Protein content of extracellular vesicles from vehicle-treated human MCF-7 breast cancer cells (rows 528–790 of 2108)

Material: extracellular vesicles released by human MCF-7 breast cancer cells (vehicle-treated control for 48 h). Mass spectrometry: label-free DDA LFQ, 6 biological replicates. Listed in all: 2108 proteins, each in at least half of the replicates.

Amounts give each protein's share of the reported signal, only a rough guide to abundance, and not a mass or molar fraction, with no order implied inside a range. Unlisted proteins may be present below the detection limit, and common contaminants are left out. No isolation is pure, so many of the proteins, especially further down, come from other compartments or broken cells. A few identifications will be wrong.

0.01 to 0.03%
- ABAT 4-aminobutyrate aminotransferase, mitochondrial	known location: mitochondrion
- ABCE1 ATP-binding cassette sub-family E member 1	known location: cytoplasm and mitochondrion
- ABHD11 sn-1-specific diacylglycerol lipase ABHD11	known location: mitochondrion
- ACSF3 Malonate--CoA ligase ACSF3, mitochondrial	known location: mitochondrion
- AHCY Adenosylhomocysteinase	known location: cytoplasm and melanosome
- AIFM1 Apoptosis-inducing factor 1, mitochondrial	known location: mitochondrion and cytoplasm
- ANP32A Acidic leucine-rich nuclear phosphoprotein 32 family member A	known location: nucleus and cytoplasm
- AP1B1 AP-1 complex subunit beta-1	known location: Golgi and cytoplasmic vesicle
- APLP2 Amyloid beta precursor like protein 2	known location: cell membrane and nucleus
- APMAP Adipocyte plasma membrane-associated protein	known location: membrane
- APOD Apolipoprotein D	known location: secreted
- APRT Adenine phosphoribosyltransferase	known location: cytoplasm
- ARF1/ARF3 ADP-ribosylation factor 1	known location: Golgi and synapse
- ARHGDIA Rho GDP-dissociation inhibitor 1	known location: cytoplasm
- ARL6IP5 PRA1 family protein 3	known location: endoplasmic reticulum and cell membrane
- ARPC1B Actin-related protein 2/3 complex subunit 1B	known location: cytoplasm and cytoskeleton
- ARRDC1 Arrestin domain-containing protein 1	known location: cell membrane
- ASNS Asparagine synthetase [glutamine-hydrolyzing]
- ATP1B3 Sodium/potassium-transporting ATPase subunit beta-3	known location: apical cell membrane and basolateral cell membrane
- ATP2A3 Sarcoplasmic/endoplasmic reticulum calcium ATPase 3	known location: nucleus and endoplasmic reticulum
- ATP2B4 Plasma membrane calcium-transporting ATPase 4	known location: cell membrane and cell projection
- ATP5F1C ATP synthase F(1) complex subunit gamma, mitochondrial	known location: mitochondrion
- ATP5F1EP2/ATP5F1E ATP synthase subunit epsilon-like protein, mitochondrial	known location: mitochondrion
- ATP5PB ATP synthase peripheral stalk subunit b, mitochondrial	known location: mitochondrion
- BCLAF1 Bcl-2-associated transcription factor 1	known location: cytoplasm and nucleus
- BRK1 Protein BRICK1	known location: cytoplasm and cytoskeleton
- BSG Basigin	known location: melanosome and cell membrane
- BUB3 Mitotic checkpoint protein BUB3	known location: nucleus and chromosome
- CALU Calumenin	known location: endoplasmic reticulum and Golgi
- CAPNS1 Calpain small subunit 1	known location: cytoplasm and cell membrane
- CAPZA1 F-actin-capping protein subunit alpha-1	known location: cytoplasm and cytoskeleton
- CAT Catalase	known location: peroxisome
- CCAR2 Cell cycle and apoptosis regulator protein 2	known location: nucleus and cytoplasm
- CCDC47 PAT complex subunit CCDC47	known location: endoplasmic reticulum and rough endoplasmic reticulum membrane
- CD63 CD63 antigen	known location: cell membrane and lysosome
- CD81 CD81 antigen	known location: cell membrane and basolateral cell membrane
- CDC37 Hsp90 co-chaperone Cdc37	known location: cytoplasm
- CHCHD3 MICOS complex subunit MIC19	known location: mitochondrion and cytoplasm
- CHD4 Chromodomain-helicase-DNA-binding protein 4
- CHP1 Calcineurin B homologous protein 1	known location: nucleus and cytoplasm
- CILP2 Cartilage intermediate layer protein 2	known location: secreted and extracellular space
- CLEC3B Tetranectin	known location: secreted
- CLIC1 Chloride intracellular channel protein 1	known location: nucleus and cytoplasm
- CLIC3 Chloride intracellular channel protein 3	known location: nucleus and membrane
- CLSTN1 Calsyntenin-1	known location: postsynaptic cell membrane and endoplasmic reticulum
- CNDP2 Cytosolic non-specific dipeptidase	known location: cytoplasm
- COL14A1 Collagen alpha-1(XIV) chain	known location: secreted and extracellular space
- COL1A1 Collagen alpha-1(I) chain	known location: secreted and extracellular space
- COL2A1 Collagen alpha-1(II) chain	known location: secreted and extracellular space
- COL5A1 Collagen alpha-1(V) chain	known location: secreted and extracellular space
- COL6A1 Collagen alpha-1(VI) chain	known location: secreted and extracellular space
- COMT Catechol O-methyltransferase	known location: cytoplasm and cell membrane
- COX4I1 Cytochrome c oxidase subunit 4 isoform 1, mitochondrial	known location: mitochondrion
- COX5A Cytochrome c oxidase subunit 5A, mitochondrial	known location: mitochondrion
- CSTB Cystatin-B	known location: cytoplasm and nucleus
- DAD1 Dolichyl-diphosphooligosaccharide--protein glycosyltransferase subunit DAD1	known location: endoplasmic reticulum
- DCXR L-xylulose reductase	known location: membrane
- DDOST Dolichyl-diphosphooligosaccharide--protein glycosyltransferase 48 kDa subunit	known location: endoplasmic reticulum
- DDX1 ATP-dependent RNA helicase DDX1	known location: nucleus and cytoplasm
- DDX3X ATP-dependent RNA helicase DDX3X
- DECR1 2,4-dienoyl-CoA reductase [(3E)-enoyl-CoA-producing], mitochondrial	known location: mitochondrion
- DEK Protein DEK	known location: nucleus
- DIAPH1 Protein diaphanous homolog 1	known location: cell membrane and cell projection
- DLG1 Disks large homolog 1	known location: cell membrane and basolateral cell membrane
- DNAJA2 DnaJ homolog subfamily A member 2	known location: membrane
- DPM3 Dolichol-phosphate mannosyltransferase subunit 3	known location: endoplasmic reticulum
- DYNC1I2 Cytoplasmic dynein 1 intermediate chain 2	known location: cytoplasm and cytoskeleton
- DYNC1LI1 Cytoplasmic dynein 1 light intermediate chain 1	known location: cytoplasm and chromosome
- EEF1A1P5/EEF1A1 Putative elongation factor 1-alpha-like 3	known location: cytoplasm
- EEF1A2 Elongation factor 1-alpha 2	known location: endoplasmic reticulum
- EHD1 EH domain-containing protein 1	known location: recycling endosome membrane and early endosome membrane
- EIF3D Eukaryotic translation initiation factor 3 subunit D	known location: cytoplasm
- EIF3E Eukaryotic translation initiation factor 3 subunit E	known location: cytoplasm and nucleus
- EIF3H Eukaryotic translation initiation factor 3 subunit H	known location: cytoplasm
- EIF4A3 Eukaryotic initiation factor 4A-III	known location: nucleus and cytoplasm
- EIF5B Eukaryotic translation initiation factor 5B	known location: cytoplasm
- ELAPOR1 Endosome/lysosome-associated apoptosis and autophagy regulator 1	known location: cell membrane and late endosome membrane
- ERO1A ERO1-like protein alpha	known location: endoplasmic reticulum and Golgi
- ESYT1 Extended synaptotagmin-1	known location: endoplasmic reticulum and cell membrane
- EXOC7 Exocyst complex component 7	known location: cytoplasm and cytosol
- F1N0R5
- F1N2P8
- FARSB Phenylalanine--tRNA ligase beta subunit	known location: cytoplasm
- FAT1 Protocadherin Fat 1	known location: cell membrane and nucleus
- FBL rRNA 2'-O-methyltransferase fibrillarin	known location: nucleus and nucleolus
- FDXR NADPH:adrenodoxin oxidoreductase, mitochondrial	known location: mitochondrion
- FLOT2 Flotillin-2	known location: cell membrane and membrane
- FTH1 Ferritin heavy chain	known location: cytoplasm and lysosome
- FUT8 Alpha-(1,6)-fucosyltransferase	known location: Golgi
- GALK1 Galactokinase
- GET3 ATPase GET3	known location: cytoplasm and endoplasmic reticulum
- GNS N-acetylglucosamine-6-sulfatase	known location: lysosome
- GOLGA3 Golgin subfamily A member 3	known location: cytoplasm and Golgi
- GPD1L Glycerol-3-phosphate dehydrogenase 1-like protein	known location: cytoplasm
- GPI Glucose-6-phosphate isomerase	known location: cytoplasm and secreted
- GPRC5A Retinoic acid-induced protein 3	known location: cell membrane and cytoplasmic vesicle membrane
- GSN Gelsolin	known location: cytoplasm and cytoskeleton
- GSPT1/GSPT2 Eukaryotic peptide chain release factor GTP-binding subunit ERF3A
- H2AZ2/H2AZ1 Histone H2A.V	known location: nucleus and chromosome
- HACD3 Very-long-chain (3R)-3-hydroxyacyl-CoA dehydratase 3	known location: endoplasmic reticulum
- HDGF Hepatoma-derived growth factor	known location: nucleus and cytoplasm
- HEXB Beta-hexosaminidase subunit beta	known location: lysosome and cytoplasmic vesicle
- HMGN1 Non-histone chromosomal protein HMG-14	known location: nucleus and cytoplasm
- HNRNPD Heterogeneous nuclear ribonucleoprotein D0	known location: nucleus and cytoplasm
- HNRNPL Heterogeneous nuclear ribonucleoprotein L	known location: nucleus and nucleoplasm
- HNRNPUL2 Heterogeneous nuclear ribonucleoprotein U-like protein 2	known location: nucleus
- HP1BP3 Heterochromatin protein 1-binding protein 3	known location: nucleus and chromosome
- HPRT1 Hypoxanthine-guanine phosphoribosyltransferase	known location: cytoplasm
- HSPA4 Heat shock 70 kDa protein 4	known location: cytoplasm
- HSPH1 Heat shock protein 105 kDa	known location: cytoplasm
- IARS2 Isoleucine--tRNA ligase, mitochondrial	known location: mitochondrion
- IFIT1 Antiviral innate immune response effector IFIT1	known location: cytoplasm
- IFIT3 Interferon-induced protein with tetratricopeptide repeats 3	known location: cytoplasm and mitochondrion
- IGFBP4 Insulin-like growth factor-binding protein 4	known location: secreted
- ILF3 Interleukin enhancer-binding factor 3	known location: nucleus and nucleolus
- IST1 IST1 homolog	known location: cytoplasmic vesicle and cytoplasm
- KPNA2 Importin subunit alpha-1	known location: cytoplasm and nucleus
- LAMP2 Lysosome-associated membrane glycoprotein 2	known location: lysosome and endosome membrane
- LDHB L-lactate dehydrogenase B chain	known location: cytoplasm and mitochondrion
- LGALS1 Galectin-1	known location: secreted and extracellular space
- LTBP3 Latent-transforming growth factor beta-binding protein 3	known location: secreted and extracellular space
- LXN Latexin	known location: cytoplasm
- M6PR Cation-dependent mannose-6-phosphate receptor	known location: lysosome
- MACROH2A1 Core histone macro-H2A.1	known location: nucleus and chromosome
- MARCKS Myristoylated alanine-rich C-kinase substrate	known location: cell membrane and cytoplasm
- MARS1 Methionine--tRNA ligase, cytoplasmic	known location: cytoplasm and cytosol
- MATR3 Matrin-3	known location: nucleus
- MBOAT7 Membrane-bound acylglycerophosphatidylinositol O-acyltransferase MBOAT7	known location: endoplasmic reticulum
- MBTPS1 Membrane-bound transcription factor site-1 protease	known location: endoplasmic reticulum and Golgi
- MCM2 DNA replication licensing factor MCM2	known location: nucleus and chromosome
- MCM3 DNA replication licensing factor MCM3	known location: nucleus and chromosome
- MESD LRP chaperone MESD	known location: endoplasmic reticulum
- MGST1 Microsomal glutathione S-transferase 1	known location: endoplasmic reticulum and mitochondrion
- MTA2 Metastasis-associated protein MTA2	known location: nucleus
- MYL12A/MYL12B Myosin regulatory light chain 12A
- MYO1D Unconventional myosin-Id	known location: cytoplasm and perikaryon
- NAA15 N-alpha-acetyltransferase 15, NatA auxiliary subunit	known location: cytoplasm and nucleus
- NAPA Alpha-soluble NSF attachment protein	known location: cell membrane
- NCAM2 Neural cell adhesion molecule 2	known location: cell membrane
- NCSTN Nicastrin	known location: membrane and cytoplasmic vesicle membrane
- NDUFB5 NADH dehydrogenase [ubiquinone] 1 beta subcomplex subunit 5, mitochondrial	known location: mitochondrion
- NIBAN2 Protein Niban 2	known location: cytoplasm and cytosol
- NOLC1 Nucleolar and coiled-body phosphoprotein 1	known location: nucleus and nucleolus
- NOP58 Nucleolar protein 58	known location: nucleus and nucleolus
- NPTN Neuroplastin	known location: cell membrane and postsynaptic density
- NSUN2 RNA cytosine C(5)-methyltransferase NSUN2	known location: nucleus and nucleolus
- NT5C2 Cytosolic purine 5'-nucleotidase	known location: cytoplasm and cytosol
- NUCB1 Nucleobindin-1	known location: Golgi and cytoplasm
- NUCB2 Nucleobindin-2	known location: Golgi and membrane
- NUCKS1 Nuclear ubiquitous casein and cyclin-dependent kinase substrate 1	known location: nucleus and chromosome
- NUTF2 Nuclear transport factor 2	known location: cytoplasm and cytosol
- OAS1 2'-5'-oligoadenylate synthase 1	known location: cytoplasm and mitochondrion
- OAS2 2'-5'-oligoadenylate synthase 2	known location: cytoplasm and perinuclear region
- OGDH 2-oxoglutarate dehydrogenase complex component E1	known location: mitochondrion and nucleus
- OLFML3 Olfactomedin-like protein 3	known location: secreted
- PABPC1/PABPC3 Polyadenylate-binding protein 1	known location: cytoplasm and stress granule
- PAFAH1B1 Platelet-activating factor acetylhydrolase IB subunit beta	known location: cytoplasm and cytoskeleton
- PARP1 Poly [ADP-ribose] polymerase 1	known location: chromosome and nucleus
- PCNA Proliferating cell nuclear antigen	known location: nucleus
- PDHB Pyruvate dehydrogenase E1 component subunit beta, mitochondrial	known location: mitochondrion
- PEX11B Peroxisomal membrane protein 11B	known location: peroxisome
- PFN2 Profilin-2	known location: cytoplasm and cytoskeleton
- PHF5A PHD finger-like domain-containing protein 5A	known location: nucleus
- PHGDH D-3-phosphoglycerate dehydrogenase
- PLSCR1 Phospholipid scramblase 1	known location: cell membrane and nucleus
- POR NADPH--cytochrome P450 reductase	known location: endoplasmic reticulum
- PPA1 Inorganic pyrophosphatase	known location: cytoplasm
- PPM1G Protein phosphatase 1G	known location: cytoplasm and membrane
- PPT1 Palmitoyl-protein thioesterase 1	known location: lysosome and secreted
- PRDX5 Peroxiredoxin-5, mitochondrial	known location: mitochondrion and cytoplasm
- PRMT1 Protein arginine N-methyltransferase 1	known location: nucleus and nucleoplasm
- PRMT5 Protein arginine N-methyltransferase 5	known location: cytoplasm and nucleus
- PRPF40A Pre-mRNA-processing factor 40 homolog A	known location: nucleus
- PSMA2 Proteasome subunit alpha type-2	known location: cytoplasm and nucleus
- PSMB2 Proteasome subunit beta type-2	known location: cytoplasm and nucleus
- PSMB3 Proteasome subunit beta type-3	known location: cytoplasm and nucleus
- PSMB7 Proteasome subunit beta type-7	known location: cytoplasm and nucleus
- PSMC4 26S proteasome regulatory subunit 6B	known location: cytoplasm and nucleus
- PSMD14 26S proteasome non-ATPase regulatory subunit 14
- PSMD7 26S proteasome non-ATPase regulatory subunit 7
- PSMD8 26S proteasome non-ATPase regulatory subunit 8
- PSME2 Proteasome activator complex subunit 2
- PTGES3 Prostaglandin E synthase 3	known location: cytoplasm
- PTPN1 Tyrosine-protein phosphatase non-receptor type 1	known location: endoplasmic reticulum
- PYGB Glycogen phosphorylase, brain form
- PYGL Glycogen phosphorylase, liver form	known location: cytoplasm and cytosol
- RAB18 Ras-related protein Rab-18	known location: endoplasmic reticulum and Golgi
- RAB21 Ras-related protein Rab-21	known location: endoplasmic reticulum and Golgi
- RAB25 Ras-related protein Rab-25	known location: cell membrane and cytoplasmic vesicle
- RAB2A Ras-related protein Rab-2A	known location: endoplasmic reticulum and melanosome
- RAB8A Ras-related protein Rab-8A	known location: cell membrane and Golgi
- RALA Ras-related protein Ral-A	known location: cell membrane and cleavage furrow
- RAP1B/RAP1BL Ras-related protein Rap-1b	known location: cell membrane and cytoplasm
- RCC1 Regulator of chromosome condensation	known location: nucleus and chromosome
- RNH1 Ribonuclease inhibitor	known location: cytoplasm and nucleus
- ROCK1 Rho-associated protein kinase 1	known location: cytoplasm and cytoskeleton
- RPL13A Large ribosomal subunit protein uL13	known location: cytoplasm
- RPL19 Large ribosomal subunit protein eL19	known location: cytoplasm
- RPL21 Large ribosomal subunit protein eL21	known location: cytoplasm and cytosol
- RPL23 Large ribosomal subunit protein uL14	known location: cytoplasm
- RPL26/RPL26L1 Large ribosomal subunit protein uL24	known location: cytoplasm
- RPL31 Large ribosomal subunit protein eL31	known location: cytoplasm
- RPL8 Large ribosomal subunit protein uL2	known location: cytoplasm
- RPS10/RPS10P5 Small ribosomal subunit protein eS10	known location: cytoplasm and nucleus
- RPS15A Small ribosomal subunit protein uS8	known location: cytoplasm and nucleus
- RPS17 Small ribosomal subunit protein eS17	known location: cytoplasm and nucleus
- RPS21 Small ribosomal subunit protein eS21	known location: cytoplasm and cytosol
- RTN4 Reticulon-4	known location: endoplasmic reticulum and cell membrane
- SART3 Spliceosome associated factor 3, U4/U6 recycling protein	known location: nucleus and nucleoplasm
- SCARB1 Scavenger receptor class B member 1	known location: cell membrane and membrane
- SDC4 Syndecan-4	known location: membrane and secreted
- SDHA Succinate dehydrogenase [ubiquinone] flavoprotein subunit, mitochondrial	known location: mitochondrion
- SEC23A Protein transport protein Sec23A	known location: cytoplasmic vesicle and copii-coated vesicle membrane
- SEC61A1/SEC61A2 Protein transport protein Sec61 subunit alpha isoform 1	known location: endoplasmic reticulum
- SEPTIN8 Septin-8	known location: cytoplasm and cytoskeleton
- SERBP1 SERPINE1 mRNA-binding protein 1	known location: cytoplasm and nucleus
- SERPINA3 Alpha-1-antichymotrypsin	known location: secreted
- SF3A3 Splicing factor 3A subunit 3	known location: nucleus
- SF3B2 Splicing factor 3B subunit 2	known location: nucleus
- SLC12A2 Solute carrier family 12 member 2	known location: basolateral cell membrane
- SLC38A1 Sodium-coupled neutral amino acid symporter 1	known location: cell membrane
- SLK STE20-like serine/threonine-protein kinase	known location: cytoplasm
- SMARCC2 SWI/SNF complex subunit SMARCC2	known location: nucleus
- SNRPD1 Small nuclear ribonucleoprotein Sm D1	known location: cytoplasm and cytosol
- SOD1 Superoxide dismutase [Cu-Zn]	known location: cytoplasm and nucleus
- SRP68 Signal recognition particle subunit SRP68	known location: cytoplasm and nucleus
- SRSF3 Serine/arginine-rich splicing factor 3	known location: nucleus and cytoplasm
- SRSF7 Serine/arginine-rich splicing factor 7	known location: nucleus and cytoplasm
- STARD10 START domain-containing protein 10	known location: cell projection and cilium
- STOML2 Stomatin-like protein 2, mitochondrial	known location: cell membrane and mitochondrion
- STUB1 E3 ubiquitin-protein ligase CHIP	known location: cytoplasm and nucleus
- STX4 Syntaxin-4	known location: cell membrane and cell projection
- SULF2 Extracellular sulfatase Sulf-2	known location: endoplasmic reticulum and Golgi
- SYNCRIP Heterogeneous nuclear ribonucleoprotein Q	known location: cytoplasm and microsome
- SYNE2 Nesprin-2	known location: nucleus and sarcoplasmic reticulum membrane
- THEM6 Protein THEM6	known location: secreted
- TM9SF3 Transmembrane 9 superfamily member 3	known location: membrane
- TMED7 Transmembrane emp24 domain-containing protein 7	known location: endoplasmic reticulum and Golgi
- TMEM109 Voltage-gated monoatomic cation channel TMEM109	known location: nucleus and endoplasmic reticulum
- TMEM43 Transmembrane protein 43	known location: endoplasmic reticulum and nucleus
- TNXB Tenascin-X	known location: secreted and extracellular space
- TOP2B DNA topoisomerase 2-beta	known location: nucleus and nucleolus
- TPM4 Tropomyosin alpha-4 chain	known location: cytoplasm and cytoskeleton
- TRA2B Transformer-2 protein homolog beta	known location: nucleus
- TRIM25 E3 ubiquitin/ISG15 ligase TRIM25	known location: cytoplasm and stress granule
- TWF1 Twinfilin-1	known location: cytoplasm and cytoskeleton
- U2AF1/U2AF1L4 Splicing factor U2AF 35 kDa subunit	known location: nucleus
- UGGT1 UDP-glucose:glycoprotein glucosyltransferase 1	known location: endoplasmic reticulum
- UGP2 UTP--glucose-1-phosphate uridylyltransferase	known location: cytoplasm
- UQCRFS1/UQCRFS1P1 Cytochrome b-c1 complex subunit Rieske, mitochondrial	known location: mitochondrion
- USP5 Ubiquitin carboxyl-terminal hydrolase 5	known location: cytoplasm and stress granule
- USP9X Ubiquitin carboxyl-terminal hydrolase 9X	known location: cytoplasm and cytosol
- VAMP8 Vesicle-associated membrane protein 8	known location: lysosome and early endosome membrane
- VANGL1 Vang-like protein 1	known location: cell membrane
- VARS1 Valine--tRNA ligase
- VCL Vinculin	known location: cell membrane and cell junction
- VPS52 Vacuolar protein sorting-associated protein 52 homolog	known location: Golgi and endosome membrane
- WARS1 Tryptophan--tRNA ligase, cytoplasmic	known location: cytoplasm
- WASF2 Actin-binding protein WASF2	known location: cytoplasm and cytoskeleton
- XPO1 Exportin-1	known location: cytoplasm and nucleus
- XRCC5 X-ray repair cross-complementing protein 5	known location: nucleus and nucleolus
- YARS1 Tyrosine--tRNA ligase, cytoplasmic	known location: cytoplasm and nucleus
- YBX1/YBX3 Y-box-binding protein 1	known location: cytoplasm and nucleus